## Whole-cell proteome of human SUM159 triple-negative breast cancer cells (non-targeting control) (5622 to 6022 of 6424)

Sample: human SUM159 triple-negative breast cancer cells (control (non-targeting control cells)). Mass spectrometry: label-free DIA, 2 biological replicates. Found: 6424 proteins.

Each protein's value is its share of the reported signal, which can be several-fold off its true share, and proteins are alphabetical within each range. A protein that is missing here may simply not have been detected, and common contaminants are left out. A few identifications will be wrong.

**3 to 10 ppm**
symbol	description
AASDH	Beta-alanine-activating enzyme
ALDH1L1	Cytosolic 10-formyltetrahydrofolate dehydrogenase
ALDH6A1	Methylmalonate-semialdehyde/malonate-semialdehyde dehydrogenase [acylating], mitochondrial
AMD1	S-adenosylmethionine decarboxylase proenzyme
ANK1	Ankyrin-1
AOX1	Aldehyde oxidase
AP3M2	AP-3 complex subunit mu-2
AP4B1	AP-4 complex subunit beta-1
AP5M1	AP-5 complex subunit mu-1
APBA2	Amyloid-beta A4 precursor protein-binding family A member 2
APBA3	Amyloid-beta A4 precursor protein-binding family A member 3
ARHGAP19	Rho GTPase-activating protein 19
ARHGAP26	Rho GTPase-activating protein 26
ARHGEF18	Rho guanine nucleotide exchange factor 18
ATF3	Cyclic AMP-dependent transcription factor ATF-3
ATG2A	Autophagy-related protein 2 homolog A
ATG4B	Cysteine protease ATG4B
ATL3	Atlastin-3
ATP9B	Probable phospholipid-transporting ATPase IIB
ATPAF2	ATP synthase mitochondrial F1 complex assembly factor 2
ATXN7L2	Ataxin-7-like protein 2
AURKAIP1	Small ribosomal subunit protein mS38
BAG1	BAG family molecular chaperone regulator 1
BCL9	B-cell CLL/lymphoma 9 protein
BTBD1	BTB/POZ domain-containing protein 1
BUB1	Mitotic checkpoint serine/threonine-protein kinase BUB1
C1orf52	UPF0690 protein C1orf52
C2CD3	C2 domain-containing protein 3
CALCOCO2	Calcium-binding and coiled-coil domain-containing protein 2
CASC3	Protein CASC3
CCDC117	Coiled-coil domain-containing protein 117
CCDC71	Coiled-coil domain-containing protein 71
CCDC85C	Coiled-coil domain-containing protein 85C
CDKN2AIPNL	CDKN2AIP N-terminal-like protein
CENPE	Centromere-associated protein E
CEP83	Centrosomal protein of 83 kDa
CEP95	Centrosomal protein of 95 kDa
CHCHD6	MICOS complex subunit MIC25
CHMP4C	Charged multivesicular body protein 4c
CIR1	Corepressor interacting with RBPJ 1
COA3	Cytochrome c oxidase assembly factor 3 homolog, mitochondrial
COL6A2	Collagen alpha-2(VI) chain
COP1	E3 ubiquitin-protein ligase COP1
COQ8A	Atypical kinase COQ8A, mitochondrial
CREB5	Cyclic AMP-responsive element-binding protein 5
CSNK1G3	Casein kinase I isoform gamma-3
DAB2IP	Disabled homolog 2-interacting protein
DBF4	Protein DBF4 homolog A
DBT	Lipoamide acyltransferase component of branched-chain alpha-keto acid dehydrogenase complex, mitochondrial
DCAF4	DDB1- and CUL4-associated factor 4
DCLK2	Serine/threonine-protein kinase DCLK2
DCLRE1C	Protein artemis
DDX59	Probable ATP-dependent RNA helicase DDX59
DEPDC1B	DEP domain-containing protein 1B
DEPDC5	GATOR1 complex protein DEPDC5
DESI2	Deubiquitinase DESI2
DGCR8	Microprocessor complex subunit DGCR8
DIP2C	Disco-interacting protein 2 homolog C
DLC1	Rho GTPase-activating protein 7
DMAC2	Distal membrane-arm assembly complex protein 2
DMAC2L	ATP synthase subunit s, mitochondrial
DNAJB14	DnaJ homolog subfamily B member 14
DNAJC6	Auxilin
DOCK11	Dedicator of cytokinesis protein 11
DUSP1	Dual specificity protein phosphatase 1
DUSP10	Dual specificity protein phosphatase 10
DUSP5	Dual specificity protein phosphatase 5
DYNC2I1	Cytoplasmic dynein 2 intermediate chain 1
E2F7	Transcription factor E2F7
EEF2KMT	Protein-lysine N-methyltransferase EEF2KMT
ENOX2	Ecto-NOX disulfide-thiol exchanger 2
ENPP1	Ectonucleotide pyrophosphatase/phosphodiesterase family member 1
ENPP2	Autotaxin
EPPK1	Epiplakin
ESPL1	Separin
EXTL2	Exostosin-like 2
F3	Tissue factor
FAM117B	Protein FAM117B
FAM98C	Protein FAM98C
FANCL	E3 ubiquitin-protein ligase FANCL
FARS2	Phenylalanine--tRNA ligase, mitochondrial
FBXL20	F-box/LRR-repeat protein 20
FBXW9	F-box/WD repeat-containing protein 9
FCHSD1	F-BAR and double SH3 domains protein 1
FCSK	L-fucose kinase
FEM1B	Protein fem-1 homolog B
FIS1	Mitochondrial fission 1 protein
FRMD6	FERM domain-containing protein 6
FRMD8	FERM domain-containing protein 8
GADD45A	Growth arrest and DNA damage-inducible protein GADD45 alpha
GATAD1	GATA zinc finger domain-containing protein 1
GGA3	ADP-ribosylation factor-binding protein GGA3
GNG2	Guanine nucleotide-binding protein G(I)/G(S)/G(O) subunit gamma-2
GPATCH2L	G patch domain-containing protein 2-like
GZF1	GDNF-inducible zinc finger protein 1
HOMER3	Homer protein homolog 3
HOOK2	Protein Hook homolog 2
HPS5	BLOC-2 complex member HPS5
HSD17B11	Estradiol 17-beta-dehydrogenase 11
INPP5B	Type II inositol 1,4,5-trisphosphate 5-phosphatase
INSC	Protein inscuteable homolog
ITPKA	Inositol-trisphosphate 3-kinase A
JADE2	E3 ubiquitin-protein ligase Jade-2
JAK1	Tyrosine-protein kinase JAK1
JOSD1	Josephin-1
KCNQ3	Potassium voltage-gated channel subfamily KQT member 3
KIAA1191	Putative monooxygenase p33MONOX
KIF18B	Kinesin-like protein KIF18B
KIFC3	Kinesin-like protein KIFC3
KLHDC3	Kelch domain-containing protein 3
KLHL12	Kelch-like protein 12
KMT2E	Inactive histone-lysine N-methyltransferase 2E
KXD1	KxDL motif-containing protein 1
LCOR	Ligand-dependent corepressor
LDLRAP1	Low density lipoprotein receptor adapter protein 1
LIAS	Lipoyl synthase, mitochondrial
LIN9	Protein lin-9 homolog
LMBRD2	G-protein coupled receptor-associated protein LMBRD2
LPIN2	Phosphatidate phosphatase LPIN2
LRRC8A	Volume-regulated anion channel subunit LRRC8A
LRRK1	Leucine-rich repeat serine/threonine-protein kinase 1
LY6K	Lymphocyte antigen 6K
MAGEB2	Melanoma-associated antigen B2
MAP3K3	Mitogen-activated protein kinase kinase kinase 3
MAST2	Microtubule-associated serine/threonine-protein kinase 2
METTL23	Histone-arginine methyltransferase METTL23
MEX3A	RNA-binding protein MEX3A
MID1	E3 ubiquitin-protein ligase Midline-1
MKRN1	E3 ubiquitin-protein ligase makorin-1
MPHOSPH9	M-phase phosphoprotein 9
MRPL49	Large ribosomal subunit protein mL49
MRRF	Ribosome-recycling factor, mitochondrial
MTFR2	Mitochondrial fission regulator 2
MTHFR	Methylenetetrahydrofolate reductase (NADPH)
MYD88	Myeloid differentiation primary response protein MyD88
NAT1	Arylamine N-acetyltransferase 1
NCOA4	Nuclear receptor coactivator 4
NDUFAF6	NADH dehydrogenase (ubiquinone) complex I, assembly factor 6
NEK3	Serine/threonine-protein kinase Nek3
NFATC3	Nuclear factor of activated T-cells, cytoplasmic 3
NOA1	Nitric oxide-associated protein 1
NOTCH1	Neurogenic locus notch homolog protein 1
NPHP3	Nephrocystin-3
NR2C1	Nuclear receptor subfamily 2 group C member 1
NSMAF	Protein FAN
NT5C3B	7-methylguanosine phosphate-specific 5'-nucleotidase
OBSL1	Obscurin-like protein 1
OPTN	Optineurin
OSMR	Oncostatin-M-specific receptor subunit beta
OTUD7B	OTU domain-containing protein 7B
P3H3	Prolyl 3-hydroxylase 3
PACS2	Phosphofurin acidic cluster sorting protein 2
PARP8	Protein mono-ADP-ribosyltransferase PARP8
PDSS2	All trans-polyprenyl-diphosphate synthase PDSS2
PDZD11	PDZ domain-containing protein 11
PDZD8	PDZ domain-containing protein 8
PEX2	Peroxisome biogenesis factor 2
PGGHG	Protein-glucosylgalactosylhydroxylysine glucosidase
PIBF1	Progesterone-induced-blocking factor 1
PIEZO1	Piezo-type mechanosensitive ion channel component 1
PIGA	Phosphatidylinositol N-acetylglucosaminyltransferase subunit A
PIK3R2	Phosphatidylinositol 3-kinase regulatory subunit beta
PKMYT1	Membrane-associated tyrosine- and threonine-specific cdc2-inhibitory kinase
PLXNB1	Plexin-B1
POF1B	Protein POF1B
POLG	DNA polymerase subunit gamma-1
PPCDC	Phosphopantothenoylcysteine decarboxylase
PPM1H	Protein phosphatase 1H
PPP1R15B	Protein phosphatase 1 regulatory subunit 15B
PPP1R26	Protein phosphatase 1 regulatory subunit 26
PPTC7	Protein phosphatase PTC7 homolog
PRR5L	Proline-rich protein 5-like
PTPRE	Receptor-type tyrosine-protein phosphatase epsilon
RAB6B	Ras-related protein Rab-6B
RAB8A	Ras-related protein Rab-8A
RAD54L	DNA repair and recombination protein RAD54-like
RAPGEF2	Rap guanine nucleotide exchange factor 2
RARA	Retinoic acid receptor alpha
RBM45	RNA-binding protein 45
RBM47	RNA-binding protein 47
RGS3	Regulator of G-protein signaling 3
RNASEL	2-5A-dependent ribonuclease
RNF10	E3 ubiquitin-protein ligase RNF10
RTEL1	Regulator of telomere elongation helicase 1
S100PBP	S100P-binding protein
SASH1	SAM and SH3 domain-containing protein 1
SCYL3	Protein-associating with the carboxyl-terminal domain of ezrin
SENP2	Sentrin-specific protease 2
SH3D19	SH3 domain-containing protein 19
SIX5	Homeobox protein SIX5
SLC25A12	Electrogenic aspartate/glutamate antiporter SLC25A12, mitochondrial
SLC25A46	Mitochondrial outer membrane protein SLC25A46
SLC37A4	Glucose-6-phosphate exchanger SLC37A4
SLU7	Pre-mRNA-splicing factor SLU7
SMAD4	Mothers against decapentaplegic homolog 4
SNRNP48	U11/U12 small nuclear ribonucleoprotein 48 kDa protein
SNX11	Sorting nexin-11
SORL1	Sortilin-related receptor
SPARC	SPARC
SPICE1	Spindle and centriole-associated protein 1
SRPX	Sushi repeat-containing protein SRPX
ST6GALNAC4	Alpha-N-acetyl-neuraminyl-2,3-beta-galactosyl-1,3-N-acetyl-galactosaminide alpha-2,6-sialyltransferase
STK11	Serine/threonine-protein kinase STK11
SULT1E1	Sulfotransferase 1E1
TADA2A	Transcriptional adapter 2-alpha
TAF1A	TATA box-binding protein-associated factor RNA polymerase I subunit A
TAF4B	Transcription initiation factor TFIID subunit 4B
TAOK3	Serine/threonine-protein kinase TAO3
TAP1	Antigen peptide transporter 1
TBC1D1	TBC1 domain family member 1
TBC1D14	TBC1 domain family member 14
TBC1D31	TBC1 domain family member 31
TCEA2	Transcription elongation factor A protein 2
TEAD3	Transcriptional enhancer factor TEF-5
TFE3	Transcription factor E3
TFPI	Tissue factor pathway inhibitor
TIMP3	Metalloproteinase inhibitor 3
TMEM131	Transmembrane protein 131
TMEM63B	Mechanosensitive cation channel TMEM63B
TMLHE	Trimethyllysine dioxygenase, mitochondrial
TNK2	Activated CDC42 kinase 1
TNRC6C	Trinucleotide repeat-containing gene 6C protein
TRAPPC13	Trafficking protein particle complex subunit 13
TRAPPC5	Trafficking protein particle complex subunit 5
TRAPPC6A	Trafficking protein particle complex subunit 6A
TRIM35	E3 ubiquitin-protein ligase TRIM35
TRIM36	E3 ubiquitin-protein ligase TRIM36
TRIM44	Tripartite motif-containing protein 44
TRMT10A	tRNA methyltransferase 10 homolog A
TRMT44	Probable tRNA (uracil-O(2)-)-methyltransferase
TROAP	Tastin
TRPT1	tRNA 2'-phosphotransferase 1
TSC1	Hamartin
TSHZ3	Teashirt homolog 3
TTC17	Tetratricopeptide repeat protein 17
TTC7B	Tetratricopeptide repeat protein 7B
TWNK	Twinkle mtDNA helicase
TXNDC11	Thioredoxin domain-containing protein 11
ULK1	Serine/threonine-protein kinase ULK1
UNC13B	Protein unc-13 homolog B
USP1	Ubiquitin carboxyl-terminal hydrolase 1
USP46	Ubiquitin carboxyl-terminal hydrolase 46
USP54	Ubiquitin carboxyl-terminal hydrolase 54
WDR19	WD repeat-containing protein 19
WDR37	WD repeat-containing protein 37
WRAP53	Telomerase Cajal body protein 1
XBP1	X-box-binding protein 1
YBEY	Endoribonuclease YbeY
YBX3	Y-box-binding protein 3
ZNF12	Zinc finger protein 12
ZNF189	Zinc finger protein 189
ZNF276	Zinc finger protein 276
ZNF446	Zinc finger protein 446
ZNF516	Zinc finger protein 516
ZNF652	Zinc finger protein 652
ZNF761	Zinc finger protein 761
ZNF800	Zinc finger protein 800
ZNF865	Zinc finger protein 865
ZSCAN25	Zinc finger and SCAN domain-containing protein 25

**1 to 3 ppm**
gene name	protein
ABCC2	ATP-binding cassette sub-family C member 2
ABCC4	ATP-binding cassette sub-family C member 4
ACAD10	Acyl-CoA dehydrogenase family member 10
ADAMTS9	A disintegrin and metalloproteinase with thrombospondin motifs 9
ALAS1	5-aminolevulinate synthase, non-specific, mitochondrial
ANKIB1	Ankyrin repeat and IBR domain-containing protein 1
AP5Z1	AP-5 complex subunit zeta-1
APLP2	Amyloid beta precursor like protein 2
ARHGAP11A	Rho GTPase-activating protein 11A
ARID4A	AT-rich interactive domain-containing protein 4A
AS3MT	Arsenite methyltransferase
ATF6	Cyclic AMP-dependent transcription factor ATF-6 alpha
BTF3	Transcription factor BTF3
C14orf119	Uncharacterized protein C14orf119
C9orf40	Uncharacterized protein C9orf40
CACNB1	Voltage-dependent L-type calcium channel subunit beta-1
CD81	CD81 antigen
CEP20	Centrosomal protein 20
CEP97	Centrosomal protein of 97 kDa
CHST3	Carbohydrate sulfotransferase 3
CINP	Cyclin-dependent kinase 2-interacting protein
COL7A1	Collagen alpha-1(VII) chain
COQ8B	Atypical kinase COQ8B, mitochondrial
CORO2A	Coronin-2A
CXADR	Coxsackievirus and adenovirus receptor
CYB5A	Cytochrome b5
D2HGDH	D-2-hydroxyglutarate dehydrogenase, mitochondrial
DCAF15	DDB1- and CUL4-associated factor 15
DMWD	Dystrophia myotonica WD repeat-containing protein
DMXL2	DmX-like protein 2
DOCK6	Dedicator of cytokinesis protein 6
DOP1B	Protein DOP1B
DPF2	Zinc finger protein ubi-d4
E4F1	Transcription factor E4F1
EFCAB14	EF-hand calcium-binding domain-containing protein 14
EHD3	EH domain-containing protein 3
ELMO1	Engulfment and cell motility protein 1
EPOP	Elongin BC and Polycomb repressive complex 2-associated protein
ESRRA	Steroid hormone receptor ERR1
FBXL3	F-box/LRR-repeat protein 3
FBXO28	F-box only protein 28
FBXW5	F-box/WD repeat-containing protein 5
FGD6	FYVE, RhoGEF and PH domain-containing protein 6
GSTCD	Glutathione S-transferase C-terminal domain-containing protein
HAUS1	HAUS augmin-like complex subunit 1
HECA	Headcase protein homolog
HERPUD1	Homocysteine-responsive endoplasmic reticulum-resident ubiquitin-like domain member 1 protein
HOMER2	Homer protein homolog 2
IFT70A	Intraflagellar transport protein 70A
IFT88	Intraflagellar transport protein 88 homolog
ILRUN	Protein ILRUN
ITGA1	Integrin alpha-1
KATNA1	Katanin p60 ATPase-containing subunit A1
KATNBL1	KATNB1-like protein 1
KLHL36	Kelch-like protein 36
KRIT1	Krev interaction trapped protein 1
LPXN	Leupaxin
LRP1	Prolow-density lipoprotein receptor-related protein 1
MAP2K5	Dual specificity mitogen-activated protein kinase kinase 5
MAPDA	N6-Methyl-AMP deaminase
MAZ	Myc-associated zinc finger protein
MBTD1	MBT domain-containing protein 1
MCRIP2	MAPK regulated corepressor interacting protein 2
MGAT5	Alpha-1,6-mannosylglycoprotein 6-beta-N-acetylglucosaminyltransferase A
MRM3	rRNA methyltransferase 3, mitochondrial
MTERF1	Transcription termination factor 1, mitochondrial
MTFR1L	Mitochondrial fission regulator 1-like
MUTYH	Adenine DNA glycosylase
NADK	NAD kinase
NAPB	Beta-soluble NSF attachment protein
NCKAP5L	Nck-associated protein 5-like
NIPSNAP1	Protein NipSnap homolog 1
NMI	N-myc-interactor
NUDT8	Mitochondrial coenzyme A diphosphatase NUDT8
NUS1	Dehydrodolichyl diphosphate synthase complex subunit NUS1
OASL	2'-5'-oligoadenylate synthase-like protein
OBI1	ORC ubiquitin ligase 1
OPHN1	Oligophrenin-1
OXLD1	Oxidoreductase-like domain-containing protein 1
PBXIP1	Pre-B-cell leukemia transcription factor-interacting protein 1
PCDH9	Protocadherin-9
PEX16	Peroxisomal membrane protein PEX16
PFKFB2	6-phosphofructo-2-kinase/fructose-2,6-bisphosphatase 2
PHLDA3	Pleckstrin homology-like domain family A member 3
PISD	Phosphatidylserine decarboxylase proenzyme, mitochondrial
PLAU	Urokinase-type plasminogen activator
POLH	DNA polymerase eta
POLM	DNA-directed DNA/RNA polymerase mu
POSTN	Periostin
PPP2R3A	Serine/threonine-protein phosphatase 2A regulatory subunit B'' subunit alpha
PRXL2C	Peroxiredoxin-like 2C
PSEN2	Presenilin-2
RAB11FIP3	Rab11 family-interacting protein 3
RAB28	Ras-related protein Rab-28
RABL2A/RABL2B	Rab-like protein 2A
RAD51D	DNA repair protein RAD51 homolog 4
REXO1	RNA exonuclease 1 homolog
RMND1	Required for meiotic nuclear division protein 1 homolog
RPGR	X-linked retinitis pigmentosa GTPase regulator
SAP18	Histone deacetylase complex subunit SAP18
SCMH1	Polycomb protein SCMH1
SF3B4	Splicing factor 3B subunit 4
SGK3	Serine/threonine-protein kinase Sgk3
SGPL1	Sphingosine-1-phosphate lyase 1
SLC38A10	Solute carrier family 38 member 10
SMOX	Spermine oxidase
SNRK	SNF-related serine/threonine-protein kinase
SPNS1	Protein spinster homolog 1
SSH2	Protein phosphatase Slingshot homolog 2
STN1	CST complex subunit STN1
SYNE1	Nesprin-1
TAPT1	Transmembrane anterior posterior transformation protein 1 homolog
TATDN2	3'-5' RNA nuclease TATDN2
TBC1D16	TBC1 domain family member 16
TBC1D8B	TBC1 domain family member 8B
TCHP	Trichoplein keratin filament-binding protein
TEC	Tyrosine-protein kinase Tec
TEFM	Transcription elongation factor, mitochondrial
TFEB	Transcription factor EB
THNSL1	Threonine synthase-like 1
TINAGL1	Tubulointerstitial nephritis antigen-like
TNIK	TRAF2 and NCK-interacting protein kinase
TRIT1	tRNA dimethylallyltransferase
TTC3	E3 ubiquitin-protein ligase TTC3
TYW1	S-adenosyl-L-methionine-dependent tRNA 4-demethylwyosine synthase TYW1
ULBP2	UL16-binding protein 2
UNC5B	Netrin receptor UNC5B
VARS2	Valine--tRNA ligase, mitochondrial
WWC3	Protein WWC3
YOD1	Ubiquitin thioesterase OTU1
ZBTB44	Zinc finger and BTB domain-containing protein 44
ZBTB9	Zinc finger and BTB domain-containing protein 9
ZFP1	Zinc finger protein 1 homolog
ZFYVE26	Zinc finger FYVE domain-containing protein 26
ZNF263	Zinc finger protein 263
ZNF335	Zinc finger protein 335
ZNF385D	Zinc finger protein 385D
ZNF407	Zinc finger protein 407
ZNF670	Zinc finger protein 670
ZNF7	Zinc finger protein 7
ZNF746	Zinc finger protein 746
ZSCAN29	Zinc finger and SCAN domain-containing protein 29